== 4-hydroxybenzoate polyprenyltransferase, mitochondrial (Coq2), Mus musculus ==

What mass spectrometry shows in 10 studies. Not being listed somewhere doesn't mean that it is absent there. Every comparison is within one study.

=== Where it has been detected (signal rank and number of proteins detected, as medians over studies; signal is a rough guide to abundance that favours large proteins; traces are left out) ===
- cardiomyocytes  no. 2700 of 5500 (1 study)
- heart  no. 3800 of 6000 (1 study)
- brown adipose tissue  no. 4000 of 6600 (2 studies, 3400 to 4700)
- kidney tubules  no. 4400 of 6600 (1 study)
- hepatocytes  no. 4800 of 7700 (2 studies, 4500 to 5100)

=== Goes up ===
- interscapular brown adipose tissue of mice | high-fat diet vs normal chow diet | 1.6x (n=4)
- striatum of 30-week-old male mice | PolgA mtDNA mutator vs wild type, both sedentary | 1.3x (n=4)

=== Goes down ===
- EpCAM+ colonic epithelial cells sorted from distal colon of C57BL/6 mice | C. rodentium-attached vs non-attached cells, wild-type infection at 6 dpi | 1.6x (n=3)

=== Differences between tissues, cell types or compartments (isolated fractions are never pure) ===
- extracellular vesicles from mouse 4T1 breast cancer cells | MoVes vs small EVs | quantified only in MoVes (n=3)
- extracellular vesicles from mouse 4T1 breast cancer cells | MoVes vs large EVs | 3.7x higher (n=3)